Title: Triglyceride and diglyceride species in lipid droplets from the bovine corpus luteum

The corpus luteum forms in the ovary after ovulation and secretes progesterone, the hormone that sustains early pregnancy. Its steroidogenic cells are packed with lipid droplets, cytoplasmic stores of neutral lipid wrapped in a phospholipid monolayer. Here, droplets were floated out of homogenized luteal tissue from slaughterhouse cows on a sucrose gradient, and their lipid extracts were profiled by targeted LC-MS/MS for triglycerides and diglycerides.

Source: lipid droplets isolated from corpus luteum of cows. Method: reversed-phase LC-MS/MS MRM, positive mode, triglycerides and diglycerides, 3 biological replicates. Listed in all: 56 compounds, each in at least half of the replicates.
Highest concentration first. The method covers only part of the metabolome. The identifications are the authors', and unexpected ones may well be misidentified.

rank,name
1,TG 52:2
2,TG 52:3
3,TG 56:8
4,TG 56:7
5,TG 54:3
6,TG 54:5
7,TG 50:1
8,TG 54:4
9,TG 52:1
10,TG 54:2
11,TG 56:9
12,TG 50:2
13,TG 52:4
14,TG 54:6
15,TG 56:5
16,TG 56:10
17,TG 50:3
18,TG 48:1
19,TG 56:4
20,TG 50:0
21,TG 52:5
22,TG 48:0
23,TG 54:7
24,DG 36:0
25,DG 34:0
26,DG 34:1
27,TG 48:2
28,DG 32:0
29,TG 50:4
30,DG 36:2
31,DG 34:2
32,DG 36:1
33,DG 36:3
34,TG 48:3
35,DG 38:4
36,DG 32:1
37,DG 38:3
38,DG 38:2
39,DG 38:5
40,DG 40:6
41,DG 36:4
42,DG 34:3
43,DG 38:1
44,DG 40:7
45,DG 40:4
46,TG 48:4
47,DG 38:0
48,DG 32:2
49,DG 36:5
50,DG 38:6
51,DG 34:4
52,DG 32:3
53,DG 28:3
54,DG 28:2
55,DG 30:4
56,DG 30:3

Triglycerides fill the top of the list, led by TG 52:2, with highly unsaturated species such as TG 56:7 and 56:8 also ranking high. The most abundant diglycerides are the saturated DG 36:0 and 34:0, and every diglyceride ranks below most triglycerides.